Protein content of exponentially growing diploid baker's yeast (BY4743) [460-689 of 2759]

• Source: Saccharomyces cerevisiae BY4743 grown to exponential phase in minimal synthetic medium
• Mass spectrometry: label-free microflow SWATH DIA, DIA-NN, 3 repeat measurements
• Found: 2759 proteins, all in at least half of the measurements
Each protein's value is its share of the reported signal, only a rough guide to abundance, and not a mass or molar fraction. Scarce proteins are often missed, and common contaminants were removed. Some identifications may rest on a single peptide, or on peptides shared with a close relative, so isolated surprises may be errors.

| gene | accession | description | abundance (%) |
| --- | --- | --- | --- |
| RTC3 | P38804 | Restriction of telomere capping protein 3 | 0.051 |
| MET13 | P53128 | Methylenetetrahydrofolate reductase 2 | 0.051 |
| FUN12 | P39730 | Eukaryotic translation initiation factor 5B | 0.051 |
| CLC1 | P17891 | Clathrin light chain | 0.051 |
| NAP1 | P25293 | Nucleosome assembly protein | 0.05 |
| BBC1 | P47068 | Myosin tail region-interacting protein MTI1 | 0.05 |
| LAP3 | Q01532 | Cysteine proteinase 1, mitochondrial | 0.05 |
| RBL2 | P48606 | Tubulin-specific chaperone A | 0.05 |
| WRS1 | Q12109 | Tryptophan--tRNA ligase, cytoplasmic | 0.05 |
| CIS3 | P47001 | Cell wall mannoprotein CIS3 | 0.05 |
| TUP1 | P16649 | General transcriptional corepressor TUP1 | 0.05 |
| HCH1 | P53834 | Hsp90 co-chaperone HCH1 | 0.05 |
| MTC1 | P47018 | Maintenance of telomere capping protein 1 | 0.049 |
| PRC1 | P00729 | Carboxypeptidase Y | 0.049 |
| HIS7 | P33734 | Imidazole glycerol phosphate synthase hisHF | 0.049 |
| ARG3 | P05150 | Ornithine carbamoyltransferase | 0.049 |
| CBR1 | P38626 | NADH-cytochrome b5 reductase 1 | 0.049 |
| VPH1 | P32563 | V-type proton ATPase subunit a, vacuolar isoform | 0.049 |
| SEC23 | P15303 | Protein transport protein SEC23 | 0.048 |
| GCV3 | P39726 | Glycine cleavage system H protein, mitochondrial | 0.048 |
| YMR099C | Q03161 | Glucose-6-phosphate 1-epimerase | 0.048 |
| GAP1 | P19145 | General amino-acid permease GAP1 | 0.048 |
| RPT5 | P33297 | 26S proteasome regulatory subunit 6A | 0.048 |
| TOM70 | P07213 | Mitochondrial import receptor subunit TOM70 | 0.048 |
| CCT5 | P40413 | T-complex protein 1 subunit epsilon | 0.048 |
| SRP1 | Q02821 | Importin subunit alpha | 0.047 |
| RPL9B | P51401 | Large ribosomal subunit protein uL6B | 0.047 |
| COX2 | P00410 | Cytochrome c oxidase subunit 2 | 0.047 |
| PMT2 | P31382 | Dolichyl-phosphate-mannose--protein mannosyltransferase 2 | 0.047 |
| CCT6 | P39079 | T-complex protein 1 subunit zeta | 0.047 |
| SKP1 | P52286 | Suppressor of kinetochore protein 1 | 0.046 |
| THR1 | P17423 | Homoserine kinase | 0.046 |
| TIF35 | Q04067 | Eukaryotic translation initiation factor 3 subunit G | 0.046 |
| RVB2 | Q12464 | RuvB-like protein 2 | 0.046 |
| SEC21 | P32074 | Coatomer subunit gamma | 0.046 |
| ITR1 | P30605 | Myo-inositol transporter 1 | 0.046 |
| FAA4 | P47912 | Long-chain-fatty-acid--CoA ligase 4 | 0.046 |
| INH1 | P01097 | F(1)-ATPase inhibitor IF(1), mitochondrial | 0.046 |
| AHA1 | Q12449 | Hsp90 co-chaperone AHA1 | 0.045 |
| CDC33 | P07260 | Eukaryotic translation initiation factor 4E | 0.045 |
| PRT1 | P06103 | Eukaryotic translation initiation factor 3 subunit B | 0.045 |
| PTC3/PTC2 | P34221 | Protein phosphatase 2C homolog 3 | 0.045 |
| GLC7 | P32598 | Serine/threonine-protein phosphatase PP1-2 | 0.045 |
| RAD23 | P32628 | UV excision repair protein RAD23 | 0.045 |
| BNA1 | P47096 | 3-hydroxyanthranilate 3,4-dioxygenase | 0.045 |
| MTD1 | Q02046 | Methylenetetrahydrofolate dehydrogenase [NAD(+)] | 0.045 |
| ZEO1 | Q08245 | Protein ZEO1 | 0.045 |
| ERP1 | Q05359 | Protein ERP1 | 0.045 |
| SOL3 | P38858 | 6-phosphogluconolactonase 3 | 0.045 |
| RPP1A | P05318 | Large ribosomal subunit protein P1A | 0.044 |
| DSK2 | P48510 | Ubiquitin domain-containing protein DSK2 | 0.044 |
| CRN1 | Q06440 | Coronin-like protein | 0.044 |
| HEF3 | P53978 | Elongation factor 3B | 0.044 |
| NEW1 | Q08972 | [NU+] prion formation protein 1 | 0.044 |
| MDH3 | P32419 | Malate dehydrogenase, peroxisomal | 0.044 |
| YRB1 | P41920 | Ran-specific GTPase-activating protein 1 | 0.044 |
| CCT8 | P47079 | T-complex protein 1 subunit theta | 0.044 |
| CDC3 | P32457 | Cell division control protein 3 | 0.044 |
| ADH6 | Q04894 | NADP-dependent alcohol dehydrogenase 6 | 0.044 |
| TIM11 | P81449 | ATP synthase subunit e, mitochondrial | 0.044 |
| TPM1 | P17536 | Tropomyosin-1 | 0.043 |
| TIF34 | P40217 | Eukaryotic translation initiation factor 3 subunit I | 0.043 |
| CCT7 | P42943 | T-complex protein 1 subunit eta | 0.043 |
| YBR085C-A | O43137 | Uncharacterized protein YBR085C-A | 0.043 |
| GLR1 | P41921 | Glutathione reductase | 0.043 |
| PAN5 | P38787 | 2-dehydropantoate 2-reductase | 0.043 |
| RPT2 | P40327 | 26S proteasome regulatory subunit 4 homolog | 0.043 |
| ABF2 | Q02486 | ARS-binding factor 2, mitochondrial | 0.043 |
| PUP2 | P32379 | Proteasome subunit alpha type-5 | 0.043 |
| WWM1 | P43582 | WW domain-containing protein WWM1 | 0.043 |
| DUR1,2 | P32528 | Urea amidolyase | 0.042 |
| CDC37 | P06101 | Hsp90 co-chaperone Cdc37 | 0.042 |
| SUI1 | P32911 | Eukaryotic translation initiation factor eIF-1 | 0.042 |
| RNA1 | P11745 | Ran GTPase-activating protein 1 | 0.042 |
| TCP1 | P12612 | T-complex protein 1 subunit alpha | 0.042 |
| ARP3 | P47117 | Actin-related protein 3 | 0.042 |
| RPL37A | P49166 | Large ribosomal subunit protein eL37A | 0.042 |
| URA3 | P03962 | Orotidine 5'-phosphate decarboxylase | 0.042 |
| SUP35 | P05453 | Eukaryotic peptide chain release factor GTP-binding subunit | 0.041 |
| UGA1 | P17649 | 4-aminobutyrate aminotransferase | 0.041 |
| NSR1 | P27476 | Nuclear localization sequence-binding protein | 0.041 |
| RPN2 | P32565 | 26S proteasome regulatory subunit RPN2 | 0.041 |
| SFM1 | Q12314 | Protein arginine N-methyltransferase SFM1 | 0.041 |
| NCP1 | P16603 | NADPH--cytochrome P450 reductase | 0.041 |
| GCV2 | P49095 | Glycine dehydrogenase (decarboxylating), mitochondrial | 0.041 |
| RAS2 | P01120 | Ras-like protein 2 | 0.041 |
| DBP2 | P24783 | ATP-dependent RNA helicase DBP2 | 0.041 |
| PGM1/PGM2 | P33401 | Phosphoglucomutase 1 | 0.04 |
| RVS167 | P39743 | Reduced viability upon starvation protein 167 | 0.04 |
| TKL2 | P33315 | Transketolase 2 | 0.04 |
| TCB3 | Q03640 | Tricalbin-3 | 0.04 |
| MAP1 | Q01662 | Methionine aminopeptidase 1 | 0.04 |
| PRE3 | P38624 | Proteasome subunit beta type-1 | 0.04 |
| HPT1 | Q04178 | Hypoxanthine-guanine phosphoribosyltransferase | 0.04 |
| KGD2 | P19262 | Dihydrolipoyllysine-residue succinyltransferase component of 2-oxoglutarate dehydrogenase complex, mitochondrial | 0.04 |
| MET14 | Q02196 | Adenylyl-sulfate kinase | 0.04 |
| PRS3 | P38689 | Ribose-phosphate pyrophosphokinase 3 | 0.04 |
| UBC13 | P52490 | Ubiquitin-conjugating enzyme E2 13 | 0.04 |
| KGD1 | P20967 | 2-oxoglutarate dehydrogenase, mitochondrial | 0.04 |
| TSL1 | P38427 | Trehalose synthase complex regulatory subunit TSL1 | 0.04 |
| OM45 | P16547 | Mitochondrial outer membrane protein OM45 | 0.04 |
| YOP1 | Q12402 | Protein YOP1 | 0.04 |
| VMA6 | P32366 | V-type proton ATPase subunit d | 0.04 |
| TMA20 | P89886 | Translation machinery-associated protein 20 | 0.039 |
| NTH1 | P32356 | Cytosolic neutral trehalase | 0.039 |
| ETR1 | P38071 | Enoyl-[acyl-carrier-protein] reductase, mitochondrial | 0.039 |
| GSY1/GSY2 | P23337 | Glycogen [starch] synthase isoform 1 | 0.039 |
| PHB1 | P40961 | Prohibitin-1 | 0.039 |
| PRE9 | P23638 | Proteasome subunit alpha type-3 | 0.039 |
| PET10 | P36139 | Protein PET10 | 0.039 |
| MES1 | P00958 | Methionine--tRNA ligase, cytoplasmic | 0.039 |
| DCS1 | Q06151 | m7GpppX diphosphatase | 0.039 |
| DDR48 | P18899 | Stress protein DDR48 | 0.039 |
| EDE1 | P34216 | EH domain-containing and endocytosis protein 1 | 0.038 |
| DBP5 | P20449 | ATP-dependent RNA helicase DBP5 | 0.038 |
| ARG7 | Q04728 | Arginine biosynthesis bifunctional protein ArgJ, mitochondrial | 0.038 |
| BMH2 | P34730 | Protein BMH2 | 0.038 |
| YKE2 | P52553 | Prefoldin subunit 6 | 0.038 |
| IDI1 | P15496 | Isopentenyl-diphosphate delta-isomerase | 0.038 |
| MRH1 | Q12117 | Protein MRH1 | 0.038 |
| RRP5 | Q05022 | rRNA biogenesis protein RRP5 | 0.038 |
| RPS29B | P41058 | Small ribosomal subunit protein uS14B | 0.038 |
| URA6 | P15700 | Uridylate kinase | 0.038 |
| RPB2 | P08518 | DNA-directed RNA polymerase II subunit RPB2 | 0.038 |
| RIB3 | Q99258 | 3,4-dihydroxy-2-butanone 4-phosphate synthase | 0.038 |
| TFS1 | P14306 | Carboxypeptidase Y inhibitor | 0.038 |
| WBP1 | P33767 | Dolichyl-diphosphooligosaccharide--protein glycosyltransferase subunit WBP1 | 0.038 |
| YPR127W | Q06494 | Putative pyridoxal reductase | 0.037 |
| CYT1 | P07143 | Cytochrome c1, heme protein, mitochondrial | 0.037 |
| GAS5 | Q08193 | 1,3-beta-glucanosyltransferase GAS5 | 0.037 |
| DPH5 | P32469 | Diphthine methyl ester synthase | 0.037 |
| URA7 | P28274 | CTP synthase 1 | 0.037 |
| SPF1 | P39986 | Endoplasmic reticulum transmembrane helix translocase | 0.037 |
| SCL1 | P21243 | Proteasome subunit alpha type-1 | 0.037 |
| CRH1 | P53301 | Congo red hypersensitive protein 1 | 0.037 |
| TMA17 | Q12513 | Translation machinery-associated protein 17 | 0.037 |
| CCS1 | P40202 | Superoxide dismutase 1 copper chaperone | 0.037 |
| TOM40 | P23644 | Mitochondrial import receptor subunit TOM40 | 0.037 |
| ARC15 | P40518 | Actin-related protein 2/3 complex subunit 5 | 0.036 |
| RPN9 | Q04062 | 26S proteasome regulatory subunit RPN9 | 0.036 |
| URA1 | P28272 | Dihydroorotate dehydrogenase (fumarate) | 0.036 |
| RPT3 | P33298 | 26S proteasome regulatory subunit 6B homolog | 0.036 |
| ARG8 | P18544 | Acetylornithine aminotransferase, mitochondrial | 0.036 |
| NHP6A | P11632 | Non-histone chromosomal protein 6A | 0.036 |
| UBP6 | P43593 | Ubiquitin carboxyl-terminal hydrolase 6 | 0.036 |
| XRN1 | P22147 | 5'-3' exoribonuclease 1 | 0.036 |
| ATP15 | P21306 | ATP synthase subunit epsilon, mitochondrial | 0.036 |
| CHO2 | P05374 | Phosphatidylethanolamine N-methyltransferase | 0.035 |
| RPL4B | P49626 | Large ribosomal subunit protein uL4B | 0.035 |
| SEC26 | P41810 | Coatomer subunit beta | 0.035 |
| RPN1 | P38764 | 26S proteasome regulatory subunit RPN1 | 0.035 |
| GRE2 | Q12068 | NADPH-dependent methylglyoxal reductase GRE2 | 0.035 |
| RPE1 | P46969 | Ribulose-phosphate 3-epimerase | 0.035 |
| TIF11 | P38912 | Eukaryotic translation initiation factor 1A | 0.035 |
| SRO9 | P25567 | RNA-binding protein SRO9 | 0.035 |
| LSM6 | Q06406 | LSM complex subunit LSM6 | 0.035 |
| CAP1 | P28495 | F-actin-capping protein subunit alpha | 0.035 |
| MGE1 | P38523 | GrpE protein homolog, mitochondrial | 0.035 |
| BNA6 | P43619 | Nicotinate-nucleotide pyrophosphorylase [carboxylating] | 0.035 |
| COQ5 | P49017 | 2-methoxy-6-polyprenyl-1,4-benzoquinol methylase, mitochondrial | 0.035 |
| KAP104 | P38217 | Importin subunit beta-2 | 0.035 |
| RPN6 | Q12377 | 26S proteasome regulatory subunit RPN6 | 0.035 |
| RET2 | P43621 | Coatomer subunit delta | 0.035 |
| YHR112C | P38716 | Uncharacterized trans-sulfuration enzyme YHR112C | 0.034 |
| YMR027W | Q04371 | Damage-control phosphatase YMR027W | 0.034 |
| YNL247W | P53852 | Cysteine--tRNA ligase | 0.034 |
| SSD1 | P24276 | Protein SSD1 | 0.034 |
| PDR5 | P33302 | Pleiotropic ABC efflux transporter of multiple drugs | 0.034 |
| FUR1 | P18562 | Uracil phosphoribosyltransferase | 0.034 |
| YET3 | Q07451 | Endoplasmic reticulum transmembrane protein 3 | 0.034 |
| LSC2 | P53312 | Succinate--CoA ligase [ADP-forming] subunit beta, mitochondrial | 0.034 |
| SSA4 | P22202 | Heat shock protein SSA4 | 0.034 |
| CPR5 | P35176 | Peptidyl-prolyl cis-trans isomerase D | 0.034 |
| VPS74 | Q06385 | Vacuolar protein sorting-associated protein 74 | 0.034 |
| YJL068C | P40363 | S-formylglutathione hydrolase | 0.034 |
| SSP120 | P39931 | Protein SSP120 | 0.034 |
| PIN3 | Q06449 | [PSI+] inducibility protein 3 | 0.034 |
| SEC18 | P18759 | Vesicular-fusion protein SEC18 | 0.033 |
| GSF2 | Q04697 | Glucose-signaling factor 2 | 0.033 |
| MNP1 | P53163 | Large ribosomal subunit protein bL12m | 0.033 |
| EIS1 | Q05050 | Eisosome protein 1 | 0.033 |
| UBC4/UBC5 | P15731 | Ubiquitin-conjugating enzyme E2 4 | 0.033 |
| YRO2/MRH1 | P38079 | Protein YRO2 | 0.033 |
| RKI1 | Q12189 | Ribose-5-phosphate isomerase | 0.033 |
| RSP5 | P39940 | E3 ubiquitin-protein ligase RSP5 | 0.033 |
| TOM22 | P49334 | Mitochondrial import receptor subunit TOM22 | 0.033 |
| CAP2 | P13517 | F-actin-capping protein subunit beta | 0.033 |
| HBN1 | Q96VH4 | Putative nitroreductase HBN1 | 0.033 |
| RFA1 | P22336 | Replication factor A protein 1 | 0.033 |
| NCL1 | P38205 | Multisite-specific tRNA:(cytosine-C(5))-methyltransferase | 0.033 |
| TPS2 | P31688 | Trehalose-phosphatase | 0.033 |
| TRP3 | P00937 | Multifunctional tryptophan biosynthesis protein | 0.033 |
| COX6 | P00427 | Cytochrome c oxidase subunit 6, mitochondrial | 0.033 |
| OAC1 | P32332 | Mitochondrial oxaloacetate transport protein | 0.033 |
| YJL055W | P47044 | LOG family protein YJL055W | 0.032 |
| PAN1 | P32521 | Actin cytoskeleton-regulatory complex protein PAN1 | 0.032 |
| YKT6 | P36015 | Synaptobrevin homolog YKT6 | 0.032 |
| MVD1 | P32377 | Diphosphomevalonate decarboxylase | 0.032 |
| SUI3 | P09064 | Eukaryotic translation initiation factor 2 subunit beta | 0.032 |
| CCP1 | P00431 | Cytochrome c peroxidase, mitochondrial | 0.032 |
| RPL24B | P24000 | Large ribosomal subunit protein eL24B | 0.032 |
| GBP2 | P25555 | Serine/arginine (SR)-type shuttling mRNA binding protein GBP2 | 0.032 |
| RPO21 | P04050 | DNA-directed RNA polymerase II subunit RPB1 | 0.032 |
| SDH1 | Q00711 | Succinate dehydrogenase [ubiquinone] flavoprotein subunit, mitochondrial | 0.032 |
| FSF1 | Q12029 | Sideroflexin FSF1 | 0.032 |
| ESS1 | P22696 | Peptidyl-prolyl cis-trans isomerase ESS1 | 0.032 |
| YER156C | P40093 | MYG1 protein YER156C | 0.032 |
| SPT5 | P27692 | Transcription elongation factor SPT5 | 0.032 |
| POB3 | Q04636 | FACT complex subunit POB3 | 0.032 |
| TRX3 | P25372 | Thioredoxin-3, mitochondrial | 0.032 |
| RNQ1 | P25367 | [PIN+] prion protein RNQ1 | 0.032 |
| ERG26 | P53199 | Sterol-4-alpha-carboxylate 3-dehydrogenase ERG26, decarboxylating | 0.032 |
| PRE7 | P23724 | Proteasome subunit beta type-6 | 0.032 |
| YMR196W | Q04336 | Uncharacterized protein YMR196W | 0.032 |
| PRE2 | P30656 | Proteasome subunit beta type-5 | 0.031 |
| HMO1 | Q03973 | High mobility group protein 1 | 0.031 |
| BAT2 | P47176 | Branched-chain-amino-acid aminotransferase, cytosolic | 0.031 |
| PHB2 | P50085 | Prohibitin-2 | 0.031 |
| ATP7 | P30902 | ATP synthase subunit d, mitochondrial | 0.031 |
| YIP3 | P53633 | Prenylated Rab acceptor 1 | 0.031 |
| YAR1 | P46683 | Ankyrin repeat-containing protein YAR1 | 0.031 |
| RLI1 | Q03195 | Translation initiation factor RLI1 | 0.031 |
| GCN20 | P43535 | Protein GCN20 | 0.031 |
| ARC18 | Q05933 | Actin-related protein 2/3 complex subunit 3 | 0.031 |
| FPR4 | Q06205 | FK506-binding protein 4 | 0.031 |
| COX13 | P32799 | Cytochrome c oxidase subunit 13, mitochondrial | 0.031 |
| SHP1 | P34223 | UBX domain-containing protein 1 | 0.031 |
| LHP1 | P33399 | La protein homolog | 0.031 |
| YML131W | Q03102 | Uncharacterized membrane protein YML131W | 0.031 |
| ALD2/ALD3 | P47771 | Aldehyde dehydrogenase [NAD(P)+] 1 | 0.031 |